Title: At5g44390 (Berberine bridge enzyme-like 25) in Arabidopsis thaliana

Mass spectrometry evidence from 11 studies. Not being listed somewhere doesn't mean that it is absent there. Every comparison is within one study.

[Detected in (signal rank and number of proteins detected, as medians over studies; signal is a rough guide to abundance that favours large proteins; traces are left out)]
leaf — no. 1900 of 4300 (1 study)
shoot — no. 2900 of 6100 (2 studies, 2200 to 3500)
root — no. 4300 of 7600 (3 studies, 4300 to 4800)
whole plant — no. 3700 of 5500 (2 studies, 3100 to 4300)

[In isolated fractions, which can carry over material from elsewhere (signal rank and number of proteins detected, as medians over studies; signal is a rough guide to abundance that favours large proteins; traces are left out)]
leaf apoplast, apoplastic fluid (Arabidopsis thaliana with Albugo candida) — no. 340 of 2000 (1 study)
leaf apoplast, apoplastic fluid — no. 350 of 1400 (2 studies, 240 to 460)
leaf, apoplastic fluid — no. 360 of 1300 (1 study)
leaf apoplast, apoplastic fluid (Arabidopsis thaliana with Albugo laibachii) — no. 580 of 2000 (1 study)

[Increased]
ciaf1-1 mutant vs wild type Col-0, in leaves of mature rosette of Arabidopsis thaliana: 1.4-fold (n=2)
var1-1 mutant vs wild type, under cold stress at 12 °C, in whole Arabidopsis thaliana plants: 2.1-fold (n=3)
48 h phosphate resupply vs continued phosphate starvation, in shoots of Arabidopsis thaliana seedlings: 1.9-fold (n=4)

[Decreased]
nitrogen starvation vs control with nitrogen, in atg5 knockout, in Arabidopsis thaliana plants: 35-fold (n=4)
nitrogen starvation vs control with nitrogen, in atg7 knockout, in Arabidopsis thaliana plants: 3.6-fold (n=4)